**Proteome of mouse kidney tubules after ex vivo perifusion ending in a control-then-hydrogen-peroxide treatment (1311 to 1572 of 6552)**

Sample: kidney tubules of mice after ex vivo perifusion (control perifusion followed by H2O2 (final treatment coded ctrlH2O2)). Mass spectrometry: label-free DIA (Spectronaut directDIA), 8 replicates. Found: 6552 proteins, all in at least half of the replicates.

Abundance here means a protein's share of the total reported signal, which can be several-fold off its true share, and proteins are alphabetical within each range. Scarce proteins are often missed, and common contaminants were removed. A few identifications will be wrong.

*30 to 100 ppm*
Mitochondrial potassium channel ATP-binding subunit (Abcb8); Acyl-CoA dehydrogenase family member 10 (Acad10); 2-amino-3-carboxymuconate-6-semialdehyde decarboxylase (Acmsd); Acyl-coenzyme A thioesterase 11 (Acot11); Acyl-CoA synthetase short-chain family member 3, mitochondrial (Acss3); Alpha-actinin-1 (Actn1); Acylphosphatase-2 (Acyp2); Adenosine kinase (Adk); Mitochondrial inner membrane m-AAA protease component AFG3L1 (Afg3l1); 1-acyl-sn-glycerol-3-phosphate acyltransferase gamma (Agpat3); Ankyrin repeat and KH domain containing 1 (Ankhd1); Ankyrin repeat and SAM domain-containing protein 4B (Anks4b); Acylamino-acid-releasing enzyme (Apeh); Armadillo repeat-containing protein 10 (Armc10); Acid ceramidase (Asah1); Histone-lysine N-methyltransferase ASH1L (Ash1l); Aspartoacylase (Aspa); Phospholipid-transporting ATPase IH (Atp11a).
Plasma membrane calcium-transporting ATPase 4 (Atp2b4); V-type proton ATPase 116 kDa subunit a 1 (Atp6v0a1); V-type proton ATPase subunit d 2 (Atp6v0d2); ATP synthase mitochondrial F1 complex assembly factor 1 (Atpaf1); Biogenesis of lysosome-related organelles complex 1 subunit 1 (Bloc1s1); Biogenesis of lysosome-related organelles complex 1 subunit 5 (Bloc1s5); Transcription factor BTF3 (Btf3); Complement C3 (C3); Carbonic anhydrase 5B, mitochondrial (Ca5b); Calcium-binding protein 39 (Cab39); Calcium/calmodulin-dependent protein kinase type II subunit delta (Camk2d); Carbonyl reductase [NADPH] 3 (Cbr3); CD63 antigen (Cd63); Cadherin-1 (Cdh1); Protein CDV3 (Cdv3); Centromere protein V (Cenpv); Ceramide synthase 2 (Cers2); Cofilin-2 (Cfl2).
Coiled-coil-helix-coiled-coil-helix domain-containing protein 7 (Chchd7); Charged multivesicular body protein 1a (Chmp1a); Claudin-19 (Cldn19); Clustered mitochondria protein homolog (Cluh); Collagen alpha-1(I) chain (Col1a1); Coatomer subunit beta (Copb1); Coatomer subunit beta' (Copb2); COP9 signalosome complex subunit 2 (Cops2); Coatomer subunit zeta-1 (Copz1); 2-methoxy-6-polyprenyl-1,4-benzoquinol methylase, mitochondrial (Coq5); Coronin-1B (Coro1b); Coronin-1C (Coro1c); Cysteine-rich protein 2 (Crip2); Ketimine reductase mu-crystallin (Crym); Cystatin-C (Cst3); Cullin-1 (Cul1); NADH-cytochrome b5 reductase 1 (Cyb5r1); Cytochrome P450 4A10 (Cyp4a10).
Dolichyl-diphosphooligosaccharide--protein glycosyltransferase subunit DAD1 (Dad1); Drebrin-like protein (Dbnl); Aromatic-L-amino-acid decarboxylase (Ddc); Probable ATP-dependent RNA helicase DDX5 (Ddx5); Dihydroorotate dehydrogenase (quinone), mitochondrial (Dhodh); ATP-dependent RNA helicase A (Dhx9); Type I iodothyronine deiodinase (Dio1); Mitochondrial import inner membrane translocase subunit TIM14 (Dnajc19); Dynein light chain 2, cytoplasmic (Dynll2); Endothelial differentiation-related factor 1 (Edf1); Protein EFR3 homolog A (Efr3a); Eukaryotic translation initiation factor 3 subunit D (Eif3d); Eukaryotic translation initiation factor 3 subunit H (Eif3h); Eukaryotic translation initiation factor 3 subunit I (Eif3i); Eukaryotic translation initiation factor 4E (Eif4e); ER membrane protein complex subunit 4 (Emc4); Endoplasmic reticulum membrane protein complex subunit 7 (Emc7); Ectonucleoside triphosphate diphosphohydrolase 5 (Entpd5).
Band 4.1-like protein 1 (Epb41l1); Epoxide hydrolase 1 (Ephx1); Epidermal growth factor receptor substrate 15-like 1 (Eps15l1); Endoplasmic reticulum-Golgi intermediate compartment protein 1 (Ergic1); Electron transfer flavoprotein regulatory factor 1 (Etfrf1); Fatty acid-binding protein, adipocyte (Fabp4); Constitutive coactivator of PPAR-gamma-like protein 1 (FAM120A); Protein FAM210B, mitochondrial (Fam210b); RNA 2'-O-methyltransferase FBLL1 (Fbll1); Four and a half LIM domains protein 2 (Fhl2); Flavin-containing monooxygenase 5 (Fmo5); Far upstream element-binding protein 1 (Fubp1); Frataxin, mitochondrial (Fxn); RNA-binding protein FXR1 (Fxr1); Ras GTPase-activating protein-binding protein 2 (G3bp2); Glycine--tRNA ligase (Gars1); Glutaredoxin-3 (Glrx3); Glycine N-acyltransferase-like protein (Gm4952).
GMP synthase [glutamine-hydrolyzing] (Gmps); Guanine nucleotide-binding protein G(i) subunit alpha-1 (Gnai1); Guanine nucleotide-binding protein G(s) subunit alpha isoforms XLas (Gnas); N-acetylglucosamine-6-sulfatase (Gns); Golgin subfamily A member 2 (Golga2); Growth factor receptor-bound protein 2 (Grb2); Glutathione S-transferase omega-1 (Gsto1); Glutathione S-transferase theta-3 (Gstt3); General transcription factor 3C polypeptide 4 (Gtf3c4); Histone H2A type 2-B (H2ac21); Haloacid dehalogenase-like hydrolase domain-containing protein 2 (Hdhd2); Haloacid dehalogenase-like hydrolase domain-containing 5 (Hdhd5); Heme-binding protein 1 (Hebp1); Adenosine 5'-monophosphoramidase HINT2 (Hint2); Heterogeneous nuclear ribonucleoprotein L (Hnrnpl); Heterogeneous nuclear ribonucleoprotein R (Hnrnpr); GTPase HRas (Hras); Heat shock 70 kDa protein 1B (Hspa1b/Hspa1a).
Isoleucine--tRNA ligase, cytoplasmic (Iars1); Insulin-degrading enzyme (Ide); Integrin alpha-1 (Itga1); Integrin alpha-3 (Itga3); Kinesin light chain 4 (Klc4); La-related protein 4 (Larp4); Lipid droplet-associated hydrolase (Ldah); LETM1 domain-containing protein 1 (Letmd1); DISP complex protein LRCH3 (Lrch3); U6 snRNA-associated Sm-like protein LSm8 (Lsm8); Protein MAL2 (Mal2); Endoplasmic reticulum mannosyl-oligosaccharide 1,2-alpha-mannosidase (Man1b1); Beta-mannosidase (Manba); Mesencephalic astrocyte-derived neurotrophic factor (Manf); Amine oxidase [flavin-containing] B (Maob); Dual specificity mitogen-activated protein kinase kinase 1 (Map2k1); Mitogen-activated protein kinase 1 (Mapk1); Microtubule-associated protein RP/EB family member 1 (Mapre1).
Microtubule-associated protein RP/EB family member 3 (Mapre3); S-adenosylmethionine synthase isoform type-2 (Mat2a); Mitochondrial antiviral-signaling protein (Mavs); Malonyl-CoA-acyl carrier protein transacylase, mitochondrial (Mcat); LRP chaperone MESD (Mesd); Major facilitator superfamily domain containing 4B5 (Mfsd4b5); Adenylyltransferase and sulfurtransferase MOCS3 (Mocs3); Large ribosomal subunit protein uL18m (Mrpl18); Large ribosomal subunit protein mL37 (Mrpl37); Large ribosomal subunit protein mL38 (Mrpl38); Large ribosomal subunit protein uL29m (Mrpl47); Small ribosomal subunit protein uS10m (Mrps10); Small ribosomal subunit protein mS23 (Mrps23); Small ribosomal subunit protein mS34 (Mrps34); Small ribosomal subunit protein uS7m (Mrps7); Mitochondrial ribosome-associated GTPase 1 (Mtg1); NADH-ubiquinone oxidoreductase chain 1 (Mtnd1); Myosin light chain kinase, smooth muscle (Mylk).
N-alpha-acetyltransferase 15, NatA auxiliary subunit (Naa15); Nascent polypeptide-associated complex subunit alpha, muscle-specific form (Naca); Nicotinate phosphoribosyltransferase (Naprt); Napsin-A (Napsa); Nck-associated protein 1 (Nckap1); Na(+)/H(+) exchange regulatory cofactor NHE-RF2 (Nherf2); NIF3-like protein 1 (Nif3l1); Protein NipSnap homolog 3B (Nipsnap3b); Neurolysin, mitochondrial (Nln); NPC intracellular cholesterol transporter 2 (Npc2); 5'-nucleotidase (Nt5e); Nuclear migration protein nudC (Nudc); Osteoclast-stimulating factor 1 (Ostf1); Alpha-parvin (Parva); Phenazine biosynthesis-like domain-containing protein 1 (Pbld1); Ethanolamine-phosphate cytidylyltransferase (Pcyt2); Peroxisomal membrane protein 11C (Pex11g); Prefoldin subunit 5 (Pfdn5).
ATP-dependent 6-phosphofructokinase, liver type (Pfkl); ATP-dependent 6-phosphofructokinase, muscle type (Pfkm); ATP-dependent 6-phosphofructokinase, platelet type (Pfkp); Profilin-2 (Pfn2); Membrane-associated progesterone receptor component 2 (Pgrmc2); Phosphatidylinositol transfer protein beta isoform (Pitpnb); N-fatty-acyl-amino acid synthase/hydrolase PM20D1 (Pm20d1); Pyridoxine-5'-phosphate oxidase (Pnpo); Podocalyxin (Podxl); Polymerase delta-interacting protein 2 (Poldip2); Phosphopantothenate--cysteine ligase (Ppcs); Protein phosphatase 1A (Ppm1a); Protein phosphatase 1H (Ppm1h); Protein phosphatase 1 regulatory subunit 12C (Ppp1r12c); Guanine nucleotide-exchange factor SEC12 (Preb); ribose-phosphate diphosphokinase (Prps1l1); Proteasome subunit beta type-2 (Psmb2); Proteasome subunit beta type-3 (Psmb3).
26S proteasome regulatory subunit 6B (Psmc4); 26S proteasome non-ATPase regulatory subunit 1 (Psmd1); 26S proteasome non-ATPase regulatory subunit 3 (Psmd3); Proteasome activator complex subunit 2 (Psme2); Glycogen phosphorylase, brain form (Pygb); Ras-related protein Rab-24 (Rab24); Ras-related protein Rab-35 (Rab35); Prenylated Rab acceptor protein 1 (Rabac1); Ras-related protein Ral-B (Ralb); Serine hydrolase RBBP9 (Rbbp9); Regulator of chromosome condensation (Rcc1); Retinol dehydrogenase 13 (Rdh13); Cis-retinol/3alpha hydroxysterol short-chain dehydrogenase-like protein (Rdh16f2); Protein RER1 (Rer1); Ammonium transporter Rh type B (Rhbg); Telomere-associated protein RIF1 (Rif1); Regulator of microtubule dynamics protein 3 (Rmdn3); Rho-associated protein kinase 1 (Rock1).
Small ribosomal subunit protein uS19 (Rps15); Ras-related protein R-Ras2 (Rras2); Ras suppressor protein 1 (Rsu1); RNA transcription, translation and transport factor protein (RTRAF); Protein RUFY3 (Rufy3); Sterile alpha motif domain-containing protein 9-like (Samd9l); Ribosome maturation protein SBDS (Sbds); Saccharopine dehydrogenase-like oxidoreductase (Sccpdh); Sec1 family domain-containing protein 1 (Scfd1); Retinoid-inducible serine carboxypeptidase (Scpep1); Succinate dehydrogenase assembly factor 4, mitochondrial (Sdhaf4); Vesicle-trafficking protein SEC22b (Sec22b); SEC24 homolog C, COPII coat complex component (Sec24c); Septin-11 (Septin11); Protein SET (Set); Splicing factor 3B subunit 2 (Sf3b2); Sideroflexin-5 (Sfxn5); Single Ig IL-1-related receptor (Sigirr).
Solute carrier family 12 member 7 (Slc12a7); Mitochondrial nicotinamide adenine dinucleotide transporter SLC25A51 (Slc25a51); Solute carrier family 2, facilitated glucose transporter member 2 (Slc2a2); Organic solute transporter subunit beta (Slc51b); Sodium-coupled monocarboxylate transporter 1 (Slc5a8); Solute carrier family 22 member 18 (Slc67a1); Sodium- and chloride-dependent transporter XTRP3B (Slc6a20b); Sodium- and chloride-dependent taurine transporter (Slc6a6); Small nuclear ribonucleoprotein-associated protein B (Snrpb/Snrpn); Small nuclear ribonucleoprotein Sm D3 (Snrpd3); Sorting nexin-1 (Snx1); Sorting nexin-12 (Snx12); Spectrin alpha chain, erythrocytic 1 (Spta1); Signal recognition particle subunit SRP68 (Srp68); Serine/arginine-rich splicing factor 5 (Srsf5); Serine/arginine-rich splicing factor 6 (Srsf6); START domain-containing protein 10 (Stard10); Activated RNA polymerase II transcriptional coactivator p15 (Sub1).
Small ubiquitin-related modifier 3 (Sumo3); Synaptophysin-like protein 1 (Sypl1); Transport and Golgi organization 2 homolog (Tango2); Mitochondrial import inner membrane translocase subunit TIM50 (Timm50); Mitochondrial import inner membrane translocase subunit Tim8 A (Timm8a1); Transmembrane protein 11, mitochondrial (Tmem11); Complex I assembly factor TMEM126B, mitochondrial (Tmem126b); Transmembrane protein 135 (Tmem135); TOM1-like protein 2 (Tom1l2); Thiopurine S-methyltransferase (Tpmt); Transformer-2 protein homolog beta (Tra2b); Trehalase (Treh); tRNA (guanine(10)-N(2))-methyltransferase TRMT11 (Trmt11); Tetratricopeptide repeat protein 36 (Ttc36); Thioredoxin domain-containing protein 5 (Txndc5); UDP-glucose:glycoprotein glucosyltransferase 1 (Uggt1); Uromodulin (Umod); Urocanate hydratase (Uroc1).
Harmonin (Ush1c); Valine--tRNA ligase (Vars1); Non-selective voltage-gated ion channel VDAC3 (Vdac3); Tyrosine--tRNA ligase, cytoplasmic (Yars1); Tyrosine--tRNA ligase, mitochondrial (Yars2); Y-box-binding protein 1 (Ybx1); Tyrosine-protein kinase Yes (Yes1); ATP-dependent zinc metalloprotease YME1L1 (Yme1l1); CAAX prenyl protease 1 homolog (Zmpste24); Zinc finger ZZ-type and EF-hand domain-containing protein 1 (Zzef1).